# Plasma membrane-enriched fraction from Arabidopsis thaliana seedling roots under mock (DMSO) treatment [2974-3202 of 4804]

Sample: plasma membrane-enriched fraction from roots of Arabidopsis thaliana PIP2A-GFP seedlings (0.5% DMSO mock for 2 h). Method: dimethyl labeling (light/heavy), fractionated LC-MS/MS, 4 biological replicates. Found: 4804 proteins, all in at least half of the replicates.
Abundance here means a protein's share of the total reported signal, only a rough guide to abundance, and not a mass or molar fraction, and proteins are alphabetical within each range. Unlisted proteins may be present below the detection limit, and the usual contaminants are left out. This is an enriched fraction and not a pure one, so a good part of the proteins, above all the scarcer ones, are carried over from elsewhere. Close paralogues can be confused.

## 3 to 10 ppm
AAP19-1/AAP19-2 (AP-1 complex subunit sigma-1): known location: Golgi and cytoplasmic vesicle; ABCG3 (ABC transporter G family member 3): known location: membrane; ABCI21 (ABC transporter I family member 21): known location: cytoplasm; ADF2 (Actin-depolymerizing factor 2): known location: cytoplasm and cytoskeleton; AGD9 (Probable ADP-ribosylation factor GTPase-activating protein AGD9); ALA9 (Putative phospholipid-transporting ATPase 9): known location: membrane; ALDH2B4 (Aldehyde dehydrogenase family 2 member B4, mitochondrial): known location: mitochondrion; AN (C-terminal binding protein AN): known location: cytoplasm and Golgi; AP1M2 (AP-1 complex subunit mu-2): known location: Golgi and early endosome membrane; APUM5 (Pumilio homolog 5): known location: cytoplasm; At1g06200 (Peptidase S24/S26A/S26B/S26C family protein); At1g07210 (Ribosomal protein S18); At1g08580 (unknown protein); At1g11300 (G-type lectin S-receptor-like serine/threonine-protein kinase At1g11300): known location: cell membrane; AT1G14170 (RNA-binding KH domain-containing protein); At1g14930 (Polyketide cyclase/dehydrase and lipid transport superfamily protein); AT1G14990 (unknown protein); At1g16870 (mitochondrial 28S ribosomal protein S29-related); AT1G18270 (ketose-bisphosphate aldolase class-II family protein); AT1G18700 (DNAJ heat shock N-terminal domain-containing protein); At1g21090 (Cupredoxin superfamily protein); At1g21900/At3g10780 (Transmembrane emp24 domain-containing protein p24delta5): known location: endoplasmic reticulum; At1g23440 (Peptidase C15, pyroglutamyl peptidase I-like); AT1G24267 (Protein of unknown function (DUF1664)).
At1g25520 (GDT1-like protein 4): known location: membrane; At1g28680 (HXXXD-type acyl-transferase family protein); AT1G50630 (Protein of unknown function (DUF3537)); At1g57700 (Protein kinase superfamily protein); At1g60420 (Probable nucleoredoxin 1); AT1G60640 (unknown protein); At1g60710 (Probable aldo-keto reductase 4); At1g61730 (Probable transcription factor At1g61730); At1g63430 (Probable LRR receptor-like serine/threonine-protein kinase At1g63430): known location: cell membrane; AT1G63660 (GMP synthase (glutamine-hydrolyzing), putative / glutamine amidotransferase, putative); At1g64850 (Calcium-binding EF hand family protein); At1g65030 (Transducin/WD40 repeat-like superfamily protein); At1g67060 (unknown protein); At1g68300 (Adenine nucleotide alpha hydrolases-like superfamily protein); AT1G70180 (Sterile alpha motif (SAM) domain-containing protein); At1g75420 (UDP-Glycosyltransferase superfamily protein); At2g02780 (Probable LRR receptor-like serine/threonine-protein kinase At2g02780): known location: membrane; AT2G03140 (alpha/beta-Hydrolases superfamily protein); AT2G03640 (Nuclear transport factor 2 (NTF2) family protein with RNA binding (RRM-RBD-RNP motifs) domain); At2g05310 (unknown protein); At2g16250 (Probable LRR receptor-like serine/threonine-protein kinase At2g16250): known location: membrane; At2g23200 (Probable receptor-like protein kinase At2g23200): known location: membrane; AT2G24420 (DNA repair ATPase-related); At2g25800 (Protein of unknown function (DUF810)).
At2g28600 (P-loop containing nucleoside triphosphate hydrolases superfamily protein); At2g34570 (PIN domain-like family protein); AT2G41150 (unknown protein); At3g01380 (transferases); AT3G01790 (Ribosomal protein L13 family protein); At3g02650 (Small ribosomal subunit protein mS80 (rPPR6)): known location: mitochondrion; AT3G03270 (Adenine nucleotide alpha hydrolases-like superfamily protein); AT3G05090.2 (Transducin/WD40 repeat-like superfamily protein); AT3G06320 (Ribosomal protein L33 family protein); At3g08960 (ARM repeat superfamily protein); At3g12010 (FUNCTIONS IN: molecular_function unknown); At3g13160 (Small ribosomal subunit protein mS79 (rPPR3b)): known location: mitochondrion; At3g17940 (Galactose mutarotase-like superfamily protein); AT3G18860 (transducin family protein / WD-40 repeat family protein); AT3G43590.1 (zinc knuckle (CCHC-type) family protein); At3g47420 (Putative glycerol-3-phosphate transporter 1): known location: membrane; At3g51090 (Protein of unknown function (DUF1640)); At3g53650 (Histone H2B.8): known location: nucleus and chromosome; AT3G57220.1 (Glycosyl transferase family 4 protein); AT3G57630.2 (exostosin family protein); At3g57940 (RNA cytidine acetyltransferase 2): known location: nucleus and nucleolus; AT3G59820.1 (LETM1-like protein); AT4G00300 (fringe-related protein); At4g01210 (glycosyl transferase family 1 protein).
AT4G01290 (unknown protein); AT4G10430 (TMPIT-like protein); At4g10730 (Protein kinase superfamily protein); At4g12390 (pectin methylesterase inhibitor 1); At4g21700 (Protein of unknown function (DUF2921)); At4g22270 (Protein of unknown function (DUF3537)); At4g27130/At1g54290 (Protein translation factor SUI1 homolog 1); At4g34150 (Calcium-dependent lipid-binding (CaLB domain) family protein); AT4G37090 (unknown protein); AT4G38220 (Peptidase M20/M25/M40 family protein); At4g40050 (Protein of unknown function (DUF3550/UPF0682)); At5g01710 (methyltransferases); AT5G04420 (Galactose oxidase/kelch repeat superfamily protein); At5g06830 (CDK5RAP3 protein homolog); At5g11640 (Thioredoxin superfamily protein); AT5G15610 (Proteasome component (PCI) domain protein); At5g16870 (Peptidyl-tRNA hydrolase II (PTH2) family protein); AT5G18420 (unknown protein); AT5G19130 (GPI transamidase component family protein / Gaa1-like family protein); At5g23920 (unknown protein); At5g35200 (Putative clathrin assembly protein At5g35200): known location: membrane and clathrin-coated pit; AT5G37350 (Serine/threonine-protein kinase Rio1); At5g40300 (CASP-like protein 4A1): known location: cell membrane; AT5G40540 (Protein kinase superfamily protein).
AT5G48240.1 (unknown protein); At5g55050 (GDSL esterase/lipase At5g55050): known location: secreted; AT5G58640 (Selenoprotein, Rdx type); At5g63680 (Pyruvate kinase family protein); AVT1A (Amino acid transporter AVT1A): known location: membrane; BGAL1 (Beta-galactosidase 1): known location: secreted and extracellular space; BRR2C (DExH-box ATP-dependent RNA helicase DExH14): known location: nucleus; CAMRLK (Calmodulin-binding receptor kinase CaMRLK): known location: cell membrane; CAS1 (Cycloartenol synthase); CBL1 (Calcineurin B-like protein 1): known location: cell membrane; CDC48B (Cell division control protein 48 homolog B): known location: nucleus and cytoplasm; CDS5/CDS4 (Phosphatidate cytidylyltransferase 5, chloroplastic): known location: plastid and chloroplast; CHR17 (ISWI chromatin-remodeling complex ATPase CHR17): known location: nucleus; CID12 (Polyadenylate-binding protein-interacting protein 12): known location: nucleus; CPN20 (20 kDa chaperonin, chloroplastic): known location: plastid and chloroplast; CRK11 (Cysteine-rich receptor-like protein kinase 11): known location: membrane; CRK6 (CDPK-related kinase 6): known location: membrane; CRRSP55 (Cysteine-rich repeat secretory protein 55): known location: secreted; CYP71B26 (Cytochrome P450 71B26): known location: membrane; CYP75B1 (Flavonoid 3'-monooxygenase): known location: endoplasmic reticulum; DEGP10 (Protease Do-like 10, mitochondrial): known location: mitochondrion; DELTA-ADR (AP-3 complex subunit delta): known location: cytoplasm and Golgi; DPMS1 (Dolichol-phosphate mannosyltransferase subunit 1): known location: endoplasmic reticulum; DSEL (Phospholipase A1-IIgamma): known location: cytoplasm.
DTX39 (Protein DETOXIFICATION 39): known location: membrane; ECT4 (YTH domain-containing protein ECT4): known location: cytoplasm; EHD1 (EH domain-containing protein 1): known location: endosome membrane and cell membrane; ESP3 (Pre-mRNA-splicing factor ATP-dependent RNA helicase DEAH1); EXT2 (Extensin-2): known location: secreted and primary cell wall; FIS1A (Mitochondrial fission 1 protein A): known location: mitochondrion and peroxisome; FLA11 (Fasciclin-like arabinogalactan protein 11): known location: cell membrane; FLS1 (Flavonol synthase/flavanone 3-hydroxylase): known location: cytoplasm and nucleus; FOLT1 (Folate transporter 1, chloroplastic): known location: plastid and chloroplast; G6PD2 (Glucose-6-phosphate 1-dehydrogenase 2, chloroplastic): known location: plastid and chloroplast; GASA1 (Gibberellin-regulated protein 1): known location: secreted; GAUT6 (Probable galacturonosyltransferase 6): known location: Golgi; GEBPL (GLABROUS1 enhancer-binding protein-like): known location: nucleus; GLDP1 (Glycine dehydrogenase (decarboxylating) 1, mitochondrial): known location: mitochondrion; GLE1 (mRNA export factor GLE1): known location: nucleus and nuclear pore complex; GRP23 (Pentatricopeptide repeat-containing protein At1g10270): known location: nucleus; GRP3S (Glycine-rich protein 3 short isoform): known location: secreted and extracellular space; GRV2 (DnaJ homolog subfamily C GRV2): known location: endosome membrane; GSTU1 (Glutathione S-transferase U1): known location: cytoplasm and cytosol; HDT3 (Histone deacetylase HDT3): known location: nucleus and nucleolus; HHT1 (Omega-hydroxypalmitate O-feruloyl transferase); HS1 (Stress-response A/B barrel domain-containing protein HS1); HSP70-15 (Heat shock 70 kDa protein 15): known location: cytoplasm and nucleus; IP5P1/IP5P3 (Type I inositol polyphosphate 5-phosphatase 1).
IQD28 (Protein IQ-DOMAIN 28): known location: nucleus and cytoplasm; KAB1 (Probable voltage-gated potassium channel subunit beta); KAT5 (3-ketoacyl-CoA thiolase 5, peroxisomal): known location: peroxisome; LCBK1 (Sphingoid long-chain bases kinase 1); LECRKS5 (Probable L-type lectin-domain containing receptor kinase S.5): known location: cell membrane; LPEAT1 (Lysophospholipid acyltransferase LPEAT1): known location: endoplasmic reticulum; LRX1 (Leucine-rich repeat extensin-like protein 1): known location: secreted and cell wall; LSM2 (Sm-like protein LSM2): known location: cytoplasm and nucleus; MON1 (Vacuolar fusion protein MON1 homolog): known location: endosome and prevacuolar compartment; MORF4 (Multiple organellar RNA editing factor 4, mitochondrial): known location: mitochondrion; MP3 (Probable steroid-binding protein 3): known location: nucleus; MRS2-1 (Magnesium transporter MRS2-1): known location: membrane; MVD1 (Diphosphomevalonate decarboxylase MVD1, peroxisomal): known location: peroxisome; NAA10 (N-terminal acetyltransferase A complex catalytic subunit NAA10); NADP-ME4 (NADP-dependent malic enzyme 4, chloroplastic): known location: plastid and chloroplast; NET1B (Protein NETWORKED 1B); NET4B (Protein NETWORKED 4B); NMT1 (Phosphoethanolamine N-methyltransferase 1): known location: cytoplasm; NPF5.1 (Protein NRT1/ PTR FAMILY 5.1): known location: membrane; NPGR2 (Protein NPGR2); NSP5 (Thiohydroximate-O-sulfate sulfur/sulfate-lyase (nitrile-forming) NSP5); NUP160 (Nuclear pore complex protein NUP160): known location: nucleus and nuclear pore complex; P23-1 (Co-chaperone protein p23-1): known location: cytoplasm and nucleus; PAO4 (Probable polyamine oxidase 4): known location: peroxisome.
PAT1 (Protein PAT1 homolog): known location: cytoplasm and p-body; PBC1/PBC2 (Proteasome subunit beta type-3-A): known location: cytoplasm and nucleus; PCMP-E96 (Putative pentatricopeptide repeat-containing protein At3g25060, mitochondrial): known location: mitochondrion; PDX13 (Pyridoxal 5'-phosphate synthase subunit PDX1.3): known location: cytoplasm and cell membrane; PEP4 (Elicitor peptide 4); PEPR2 (Leucine-rich repeat receptor-like protein kinase PEPR2): known location: cell membrane; PER23 (Peroxidase 23): known location: secreted and vacuole; PEX3-1 (Peroxisome biogenesis protein 3-1): known location: peroxisome; PHO1-H10 (Phosphate transporter PHO1 homolog 10): known location: cell membrane; PHOS34 (Universal stress protein PHOS34): known location: plastid and chloroplast; PHOX4 (Protein PHOX4); PRL2 (Protein pleiotropic regulator PRL2); PSAK (Photosystem I reaction center subunit psaK, chloroplastic): known location: plastid and chloroplast; QSOX1 (Sulfhydryl oxidase 1): known location: secreted and cell wall; RABF2A (Ras-related protein RABF2a): known location: endosome membrane and prevacuolar compartment membrane; RABH1C (Ras-related protein RABH1c): known location: Golgi and cytoplasm; RH5 (DEAD-box ATP-dependent RNA helicase 5): known location: nucleus and nucleolus; RLP12 (Receptor-like protein 12): known location: cell membrane; RPL35 (Large ribosomal subunit protein bL35c): known location: plastid and chloroplast; RPL3B (Large ribosomal subunit protein uL3m): known location: mitochondrion; RPL9 (Large ribosomal subunit protein bL9c): known location: plastid and chloroplast; RPN8B (26S proteasome non-ATPase regulatory subunit 7 homolog B); RPS13 (Small ribosomal subunit protein uS13c): known location: plastid and chloroplast; rps19 (Small ribosomal subunit protein uS19c): known location: plastid and chloroplast.
rps2 (Small ribosomal subunit protein uS2c): known location: plastid and chloroplast; RUS6 (Protein root UVB sensitive 6); SBT4.14 (Subtilisin-like protease SBT4.14); SBT6.1 (Subtilisin-like protease SBT6.1): known location: Golgi; SFGH (S-formylglutathione hydrolase); SH3P3 (SH3 domain-containing protein 3): known location: cytoplasmic vesicle and clathrin-coated vesicle; SHM1 (Serine hydroxymethyltransferase 1, mitochondrial): known location: mitochondrion and cytoplasm; SMT1 (Cycloartenol-C-24-methyltransferase); SOT12 (Cytosolic sulfotransferase 12): known location: cytoplasm; SQE4 (Squalene epoxidase 4): known location: membrane; STR1 (Thiosulfate/3-mercaptopyruvate sulfurtransferase 1, mitochondrial): known location: mitochondrion; SUN2 (SUN domain-containing protein 2): known location: nucleus and cytoplasm; SYD (Chromatin structure-remodeling complex protein SYD): known location: cytoplasm and nucleus; SYNC1 (Asparagine--tRNA ligase, cytoplasmic 1): known location: cytoplasm and cytosol; TBL14/TBL15 (Protein trichome birefringence-like 14): known location: membrane; TBL18 (Protein trichome birefringence-like 18): known location: membrane; TIC32 (Short-chain dehydrogenase TIC 32, chloroplastic): known location: plastid and chloroplast; TIC40 (Protein TIC 40, chloroplastic): known location: plastid and chloroplast; TIF4A-2 (Eukaryotic initiation factor 4A-2): known location: cytoplasm; TOL9 (TOM1-like protein 9): known location: cytoplasm and membrane; TUBB1 (Tubulin beta-1 chain): known location: cytoplasm and cytoskeleton; U2AF35A (Splicing factor U2af small subunit A): known location: nucleus; UBP13 (Ubiquitin C-terminal hydrolase 13); UBP2 (Ubiquitin carboxyl-terminal hydrolase 2).
UGT71C1 (Flavonol 3-O-glucosyltransferase UGT71C1); UGT74D1 (UDP-glycosyltransferase 74D1); UGT74F2 (UDP-glycosyltransferase 74F2); VAC14 (Protein VAC14 homolog): known location: cytoplasm and vacuole; VPS2.1 (Vacuolar protein sorting-associated protein 2 homolog 1): known location: endosome; VPS20.2 (Vacuolar protein sorting-associated protein 20 homolog 2): known location: endosome membrane; VPS26B/VPS26A (Vacuolar protein sorting-associated protein 26B): known location: cytoplasm and endosome membrane; VTE3 (2-methyl-6-phytyl-1,4-hydroquinone methyltransferase, chloroplastic): known location: plastid and chloroplast; XBAT35 (Putative E3 ubiquitin-protein ligase XBAT35); XI-2 (Myosin-6): known location: cytoplasm; ZFN2 (Zinc finger CCCH domain-containing protein 26): known location: nucleus; ZFWD2 (Zinc finger CCCH domain-containing protein 63); ZIP4 (Zinc transporter 4, chloroplastic): known location: plastid and chloroplast.